Xenopus laevis FA complementation group F L homeolog isoform X1 (fancf)

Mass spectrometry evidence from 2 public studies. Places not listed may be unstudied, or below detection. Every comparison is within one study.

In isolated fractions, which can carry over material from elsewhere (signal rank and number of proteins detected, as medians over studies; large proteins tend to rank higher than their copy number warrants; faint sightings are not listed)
* egg extract, chromatin	rank 210 of 1200 (1 study)

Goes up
* sperm chromatin re-isolated from Xenopus laevis egg extract; UV-C irradiated DNA vs untreated DNA: 4.1-fold (n=4)
* chromatin-bound proteins from sperm chromatin incubated in Xenopus laevis egg extract; UV-C (2000 J/m2) treated vs untreated sperm chromatin, both in mock-depleted extract: 1.8-fold (n=4)

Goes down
* chromatin-bound proteins from sperm chromatin incubated in Xenopus laevis egg extract; Polk depletion vs mock depletion, on UV-C treated sperm chromatin: 5.3-fold (n=4)